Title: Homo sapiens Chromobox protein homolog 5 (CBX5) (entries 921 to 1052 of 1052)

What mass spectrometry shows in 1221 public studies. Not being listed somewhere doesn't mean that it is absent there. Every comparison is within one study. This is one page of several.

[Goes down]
- human RKO colon carcinoma cells; vemurafenib-resistant vs vemurafenib-sensitive parental cells: 2.2× (n=7)
- human RPTEC/TERT1 renal proximal tubular epithelial cells; FLCN knockout vs FLCN wild-type: 1.9× (n=3)
- in vitro differentiated human SGBS adipocytes; 10 µM TBBPS vs DMSO (8 days): 1.6× (n=4)
- in vitro differentiated human SGBS adipocytes; 10 µM TCBPS vs DMSO (8 days): 1.7× (n=4)
- human SH-SY5Y neuroblastoma cells; FT671 vs DMSO, undifferentiated: 1.9× (n=3)
- human SH-SY5Y neuroblastoma cells; retinoic acid then retinoic acid plus TPA in 10% FBS for 6 days vs undifferentiated: 1.6× (n=3)
- human SH-SY5Y neuroblastoma cells; differentiation for 10 days vs undifferentiated, wild type: 1.9× (n=3)
- full-thickness skin biopsies from leg wounds of healthy older adults; 2 days after wounding vs 1 day after wounding: 1.4× (n=14)
- full-thickness skin biopsies from leg wounds of healthy older adults; 7 days after wounding vs 1 day after wounding: 1.6× (n=14)
- intact dorsal forebrain-enriched telencephalic organoids grown from human H9 embryonic stem cells; day 90 vs day 60: 1.3× (n=3)
- serum-free conditioned medium from PMA-differentiated human THP-1 macrophages; M1 polarisation (IFN-γ and LPS) vs unpolarised M0: quantified only in M0 (n=3)
- PMA-differentiated human THP-1 macrophages vs human THP-1 cells; PMA-differentiated M0 macrophages vs undifferentiated THP-1 monocytes: 1.8× (n=3)
- human UM-Chor1 chordoma cells expressing Cas9; TBXT-inhibiting DARPin D4 vs control DARPin E3_5, both with non-targeting sgRNA: 1.9× (n=3)
- human UM-Chor1 chordoma cells expressing Cas9; TBXT-inhibiting DARPin D4 vs control DARPin E3_5, both with IGFBP3 knockout: 2.3× (n=3)
- tissue-engineered human veins; reconditioning with whole blood vs decellularized: 1.8× (n=15)
- human VL-17A cells (HepG2 derivative overexpressing alcohol dehydrogenase and CYP2E1); 100 mM ethanol for 48 h vs untreated: 1.5× (n=5)
- human WERI-RB1 retinoblastoma cells; etoposide-resistant WERI-ETOR vs parental WERI-RB1: 2.5× (n=5)
- human WI-38 fibroblast cells; aging vs control: 3.8×

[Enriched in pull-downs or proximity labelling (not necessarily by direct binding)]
- RIME pull-downs from human 42D enzalutamide-resistant prostate cancer cells; ARNTL pull-down vs IgG, enzalutamide-resistant 42D cells: 3.2× (n=4)
- anti-HA pull-downs from human A549 cells expressing HA-tagged viral proteins; HA-SARS-CoV-2 N pull-down vs control pull-down: 5.7× (n=4)
- anti-HA pull-downs from human A549 cells expressing HA-tagged viral proteins; HA-SARS-CoV ORF8 pull-down vs control pull-down: 3.9× (n=4)
- anti-HA pull-downs from human A549 cells expressing HA-tagged viral proteins; HA-SARS-CoV-2 NSP6 pull-down vs control pull-down: 3.8× (n=4)
- immunoprecipitates from human chronic lymphocytic leukemia cells vs immunoprecipitates from human B-cell lysates; TCL1A antibody pull-down vs IgG isotype control: quantified only in CLL TCL1A IP (n=3)
- GFP pull-downs from chromatin-enriched fractions of human cells; GFP-ELOF1 pull-down vs GFP alone, untreated: 4.8× (n=4)
- GFP pull-downs from chromatin-enriched fractions of human cells; GFP-ELOF1 pull-down vs GFP alone, after UV: 4.9× (n=4)
- GFP pull-downs from chromatin-enriched fractions of human cells; mutant GFP-ELOF1 pull-down vs GFP alone, untreated: 7.1× (n=4)
- GFP pull-downs from chromatin-enriched fractions of human cells; mutant GFP-ELOF1 pull-down vs GFP alone, after UV: 8.5× (n=4)
- anti-FLAG pull-downs from human DU145 cells; SpCas9-Flag pull-down vs negative control pull-down: 18× (n=3)
- chromatin immunoprecipitates from doxycycline-induced human H9-TCF7L1 embryonic stem cells; anti-FLAG (FLAG-TCF7L1) pull-down vs IgG control: 12× (n=3)
- anti-HA pull-downs from formaldehyde-crosslinked human HAP1 cells; SRBD1-HA pull-down vs parental cells without HA tag: 2.7× (n=4)
- anti-GFP pull-downs from human HCT116 cells; UTP4-GFP pull-down vs control: 3.7× (n=3)
- nascent DNA iPOND pull-downs from human HCT116 cells; EdU-biotin nascent DNA pull-down vs no biotin-azide control: quantified only in untreated (n=3)
- GFP-Trap pull-downs from nuclear-enriched extracts of human HEK293 Flp-In T-REx cells; eGFP-FAN1 pull-down vs parental cells without GFP-FAN1: 7.9× (n=4)
- streptavidin pull-downs of biotinylated proteins from human HEK293T cells; N-terminal BirA-PAX3-FOXO1 proximity labelling vs BirA alone: 4.6× (n=4)
- streptavidin pull-downs of biotinylated proteins from human HEK293T cells; C-terminal BirA-PAX3-FOXO1 proximity labelling vs BirA alone: 5× (n=4)
- anti-GFP chromatin pull-downs from human HEK293T cells with doxycycline-induced GFP-tagged protein; ZBTB7A-GFP pull-down vs GFP alone: quantified only in ZBTB7A-GFP (n=2)
- anti-FLAG pull-downs from human HEK293T cells transfected with FLAG-tagged YARS1 vs anti-FLAG pull-downs from human HEK293T cells transfected with FLAG tag only; FLAG-YARS1 pull-down vs FLAG tag alone: quantified only in FLAG-YARS1 (n=3)
- anti-FLAG pull-downs from human HEK293T cells transiently transfected with 3xFLAG constructs; 3xFLAG-DIDO1 pull-down vs empty vector: 9.8× (n=3)
- anti-FLAG pull-downs from human HEK293T cells transiently transfected with 3xFLAG constructs; 3xFLAG-DIDO2 pull-down vs empty vector: 4× (n=3)
- anti-FLAG pull-downs from human HEK293T cells transiently transfected with 3xFLAG constructs; 3xFLAG-DIDO3 pull-down vs empty vector: 6.5× (n=3)
- anti-FLAG pull-downs from human HEK293T cells transiently transfected with 3xFLAG constructs; 3xFLAG-DIDO3 ΔSPOC pull-down vs empty vector: 7.7× (n=3)
- streptavidin-bead pull-downs from human HEK293T cell lysate; chromatosome (unmodified H1.2) pull-down vs empty beads: 11× (n=3)
- anti-FLAG pull-downs from human HEK293T cells; induced MC089-FLAG pull-down vs empty vector pull-down: 2.9× (n=4)
- streptavidin pull-downs of biotinylated proteins from live human HEK293T cells expressing APEX2 constructs; APEX2-lamin A fusion vs free APEX2: 2.2× (n=4)
- native mononucleosome chromatin immunoprecipitates from human HEK293T cells; VPS72 antibody IP vs GFP antibody IP: 7.8× (n=2)
- RIME pull-downs from human LNCaP prostate cancer cells; ARNTL pull-down vs IgG, cells in FBS: 2.4× (n=4)
- RIME pull-downs from human LNCaP prostate cancer cells; ARNTL pull-down vs IgG, cells treated with enzalutamide for 48 h: 2.4× (n=4)
- streptavidin pull-downs after antibody-targeted ProtA-Turbo biotinylation in human MCF7 cells; H3K9me3-targeted ProtA-Turbo vs IgG-targeted control: 2× (n=3)
- RIME pull-downs from human MCF7 cells; anti-ER pull-down vs rabbit IgG, both DMSO-treated: 2.6× (n=4)
- His6-tagged bait pull-downs on m-IMAC columns from human MCF-7 cell lysate; His6-Max pull-down vs His6-GFP control pull-down: 4.2× (n=3, technical repeats)
- streptavidin pull-downs of biotinylated proteins from human MRC-5/hTERT lung fibroblasts expressing TurboID fusions; IRF9-TurboID vs TurboID-GFP, both with IFN-α2 for 120 min: quantified only in IRF9 120 min (n=3)
- co-immunoprecipitations from nuclear fractions of human NCI-H660 cells; anti-BAF155 pull-down vs rabbit IgG control: 12× (n=3)
- streptavidin pull-downs of BioID fusions from human NCI-H660 cells; FOXA2-BioID vs GFP-BioID: 3.2× (n=3)
- human NCI-H69 small cell lung cancer cells; EZH2 ProtA-TurboID vs IgG control, after DMSO: 2.5× (n=3)
- anti-CHD1 RIME pull-downs of cross-linked chromatin from human prostate cancer cells vs anti-IgG RIME pull-downs of cross-linked chromatin from human prostate cancer cells; CHD1 pull-down vs IgG control: quantified only in CHD1 IP (n=2)
- GFP-Trap pull-downs from human RPE1-hTERT cells expressing GFP-LEO1; GFP-LEO1 pull-down vs blocked beads, untreated cells: 2.4× (n=4)
- StcE E447D mucin pull-downs from human SK-BR-3 breast cancer cell lysate vs human SK-BR-3 breast cancer cell lysate; StcE E447D pull-down vs unenriched lysate: 22× (n=3)
- anti-EdU/streptavidin pull-downs of repaired chromatin from hTert-immortalised human skin fibroblasts; UVC-irradiated EdU-labelled vs UVC-irradiated unlabelled: 4.8× (n=3)
- GFP-UVSSA pull-downs from chromatin-enriched fractions of human U2OS UVSSA-knockout cells expressing GFP-UVSSA vs GFP-Trap pull-downs from chromatin-enriched fractions of human U2OS cells with blocked beads; GFP-UVSSA pull-down vs blocked beads, after UV: 2.6× (n=4)
- Ni-NTA pull-downs of RNF4-TULIP2 constructs from human U2OS cells; RNF4-TULIP2 pull-down vs RNF4-TULIP2-ΔGG pull-down: quantified only in RNF4-TULIP2 (n=2)
- anti-GFP pull-downs from human U2OS (FRT) XPC-knockout cells expressing GFP-tagged proteins; XPC-GFP pull-down vs GFP-NLS pull-down, both UV-C irradiated: 13× (n=4)
- streptavidin pull-downs after antibody-targeted ProtA-Turbo biotinylation in human U937 cells; H3K9me3-targeted ProtA-Turbo vs IgG-targeted control: 5.3× (n=3)

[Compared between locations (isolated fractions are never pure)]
- Homo sapiens; embryonal carcinoma cells vs foreskin fibroblasts: 4.6× higher (n=3)
- Homo sapiens culture medium; CAF secretome vs colorectal cancer cell secretome: 1.5× lower (n=9)
- Homo sapiens CD4+ T cells; nucleus vs cytosol, resting cells: 5.4× higher (n=3)
- cortical brain tissue of healthy adult humans; isolated cerebral vessels vs bulk cortical tissue: 2.3× higher (n=4)
- Homo sapiens cultured cells; nucleus vs cytoplasm in mock-infected cells: 72× higher (n=4)
- Homo sapiens; embryonic stem cells vs foreskin fibroblasts: 8.1× higher (n=3)
- Homo sapiens; fibroblasts vs embryonic stem cells: 2× lower (n=3)
- Homo sapiens; fibroblasts vs iPSCs: 1.7× lower (n=3)
- Homo sapiens; foreskin fibroblasts vs H9 embryonic stem cells: 2× lower (n=3)
- Homo sapiens; foreskin fibroblasts vs HS980 embryonic stem cells: 1.9× lower (n=3)
- Homo sapiens foreskin fibroblasts; nuclear vs cytoplasmic fraction, mock-infected: 3.4× higher (n=3)
- Homo sapiens HEK293F cells; nuclear fraction vs cytoplasmic fraction: 8.5× higher (n=4)
- human HEK293T cells expressing cleavable epitope-tagged REEP5; microsomes vs cell lysate: 1.5× higher (n=3)
- Homo sapiens; HepG2 cells vs PH5CH hepatocytes: 2.7× lower (n=3)
- Homo sapiens; HT-29 cells vs iPSCs: 1.9× lower (n=3)
- Homo sapiens; HUVECs vs iPSCs: 9.6× lower (n=3)
- Homo sapiens iPSC-derived cortical neurons; neurites vs somata, wild-type ZNF804A: 3.5× lower (n=5)
- sorted cells of the IDH1-mutant astrocytoma-derived line LGG275 after growth factor withdrawal; CD44-negative GLAST-negative oligodendrocyte-like cells vs CD44-positive GLAST-positive astrocyte-like cells: 1.7× higher (n=3)
- Homo sapiens; liver sinusoidal endothelial cells vs hepatocytes: 5.6× higher (n=3)
- Homo sapiens; low-density vs normal-density neutrophils, both after surgery: 4× higher (n=4)
- Homo sapiens; MCF-7 vs HEK293 cells: 1.5× higher (n=3)
- human neural stem cells; nucleus vs whole cell input: 6.6× higher (n=4)
- human neural stem cells; nucleus vs cytosol: 16× higher (n=4)
- Homo sapiens; PC3 vs 22RV1 cells, both vehicle controls in full medium: 6.3× lower (n=2)
- Homo sapiens; RKO cells vs iPSCs: 2.3× lower (n=3)
- Homo sapiens; SCC-25 cells vs HSC-6 cells: 2.1× lower (n=3)
- Homo sapiens; skull vs pelvis: 1.6× lower (n=15)
- human SW480 colorectal cancer cells; small extracellular vesicles vs cell lysate: quantified only in SW480 lysate (n=3)
- human SW480 colorectal cancer cells; small membrane-bound remnants vs cell lysate: quantified only in SW480 lysate (n=3)
- human SW620 colorectal cancer cells; small membrane-bound remnants vs cell lysate: quantified only in SW620 lysate (n=3)

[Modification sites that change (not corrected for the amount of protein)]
- K154 acetylation (P45973): human HAP1 cells; HDAC3 knockout with catalytically inactive HDAC3 vs wild type: 1.5× higher (n=3)
- K32 ubiquitination (GlyGly-Lys) (P45973): human A549-ACE2 cells; SARS-CoV-2 infection (24 h) vs mock: 2.6× higher (n=4)
- S11 and/or S12 and/or S13 phosphorylation (P45973): orthotopic xenograft tumours of human HPAF-II pancreatic cancer cells in NSG mice; ETC-159 (56 h) vs vehicle: 1.7× lower (n=5)
- S110 phosphorylation (P45973): human retinal pigment epithelial cells; USP7 inhibitor (2 h) vs untreated: 1.9× higher (n=3)
- S110 phosphorylation (P45973): human retinal pigment epithelial cells; USP7 inhibitor (4 h) vs untreated: 1.8× higher (n=2)
- S110 phosphorylation (P45973): human retinal pigment epithelial cells; okadaic acid vs untreated: 2.7× higher (n=3)
- S110 phosphorylation (P45973): human RPE-1 retinal pigment epithelial cells; DYRK1A(WT)-SFB overexpression vs parental: 1.4× lower (n=4)
- S110 phosphorylation (P45973): human RPE-1 retinal pigment epithelial cells; kinase-dead DYRK1A(K188R)-SFB vs wild-type DYRK1A-SFB overexpression: 1.4× higher (n=4)
- S13 phosphorylation (P45973): human A549 cells; HBSS starvation (1 h) vs fed DMEM: 2.9× lower (n=6)
- S13 and/or S14 phosphorylation (P45973): human retinal pigment epithelial cells; USP7 inhibitor (2 h) vs untreated: 1.7× lower (n=3)
- S13 and/or S14 phosphorylation (P45973): human retinal pigment epithelial cells; USP7 inhibitor (4 h) vs untreated: 1.7× lower (n=2)
- S13 and/or S14 phosphorylation (P45973): human retinal pigment epithelial cells; okadaic acid vs untreated: 1.6× lower (n=3)
- S132 phosphorylation (P45973): human DLD-1 cells; 10% serum (10 min) vs untreated: 2.7× lower (n=4)
- S14 phosphorylation (P45973): human NCI-H358 lung cancer cells; MRTX1257 (72 h) vs DMSO: 1.4× higher (n=4)
- S14 phosphorylation (P45973): human HMEC-1 microvascular endothelial cells; calcium ionophore-derived EVs (30 min) vs PBS: 1.6× lower (n=3)
- S14 phosphorylation (P45973): human OVCAR-8 ovarian cancer cells; brigatinib (2.5 µM, 24 h) vs untreated: 1.8× higher (n=3)
- S14 phosphorylation (P45973): human RPE1 epithelial cells; DYRK1B-SFB overexpression (doxycycline, 36 h) vs DYRK1B control line: 1.5× lower (n=2)
- S14 phosphorylation (P45973): human RPE-1 retinal pigment epithelial cells; DYRK1A(WT)-SFB overexpression vs parental: 1.9× lower (n=4)
- S14 phosphorylation (P45973): human RPE-1 retinal pigment epithelial cells; kinase-dead DYRK1A(K188R)-SFB vs wild-type DYRK1A-SFB overexpression: 1.7× higher (n=4)
- S14 phosphorylation (P45973): human pluripotent stem cells differentiating into cerebral organoids; 4 days vs 0 min of differentiation: 1.5× higher (n=4)
- S14 phosphorylation (P45973): human SW-480 colorectal adenocarcinoma cells; LB-100 (4 µM, 12 h) vs untreated: 3.9× lower (n=4)
- S14 phosphorylation (P45973): human U2OS cells; thapsigargin (1 h) vs DMSO control: 3.3× lower (n=4)
- S92 phosphorylation (P45973): human 59M ovarian cancer cells; CT45 siRNA vs control siRNA, untreated: 1.5× higher (n=4)
- S92 phosphorylation (P45973): human A549 cells; HBSS starvation (1 h) vs fed DMEM: 1.9× lower (n=6)
- S92 phosphorylation (P45973): human ACHN kidney cancer cells with scrambled shRNA; ionizing irradiation vs not irradiated, scrambled shRNA: 3.5× lower (n=4)
- S92 phosphorylation (P45973): human BL-2 Burkitt lymphoma cells; 30 min anti-IgM stimulation vs unstimulated, both with DMSO solvent: 3.4× lower (n=2)
- S92 phosphorylation (P45973): human foreskin fibroblast HFF-1 cells; monkeypox virus infection (12 h) vs mock: 2.5× lower (n=5)
- S92 phosphorylation (P45973): human foreskin fibroblast HFF-1 cells; monkeypox virus infection (24 h) vs mock: 3× lower (n=5)
- S92 phosphorylation (P45973): human Jurkat T cells; activation for 15 min vs unstimulated: 1.8× lower (n=3)
- S92 phosphorylation (P45973): human Jurkat T cells; activation for 6 h vs unstimulated: 1.5× lower (n=3)
- S92 phosphorylation (P45973): human MIA PaCa-2 pancreatic cancer cells; MRTX1257 (24 h) vs DMSO: 1.7× lower (n=4)
- S92 phosphorylation (P45973): human PANC-1 pancreatic carcinoma cells; vvDD-IL2 vaccinia virus infection vs mock: 2.1× lower (n=4)
- S92 phosphorylation (P45973): human retinal pigment epithelial cells; okadaic acid vs untreated: 2.5× higher (n=3)
- S92 phosphorylation (P45973): human SW-480 colorectal adenocarcinoma cells; LB-100 (4 µM, 12 h) vs untreated: 2.8× higher (n=4)
- S92 phosphorylation (P45973): human U251 glioblastoma cells; 10 µM ALGERNON (72 h) vs untreated: 1.8× higher (n=4)
- S92 phosphorylation (P45973): human U2OS osteosarcoma cells; ionizing irradiation vs untreated, urea lysis: 4.7× lower (n=3)
- S92 phosphorylation (P45973): human U2OS osteosarcoma cells; ionizing irradiation vs untreated, RNA-Bee lysis: 5× lower (n=3)
- S95 phosphorylation (P45973): human retinal pigment epithelial cells; okadaic acid vs untreated: 2.4× higher (n=3)
- S97 phosphorylation (P45973): human BL-2 Burkitt lymphoma cells; 30 min anti-IgM stimulation vs unstimulated, both with DMSO solvent: 1.3× higher (n=2)
- S97 phosphorylation (P45973): human MIA PaCa-2 pancreatic cancer cells; MRTX1257 (24 h) vs DMSO: 1.6× higher (n=4)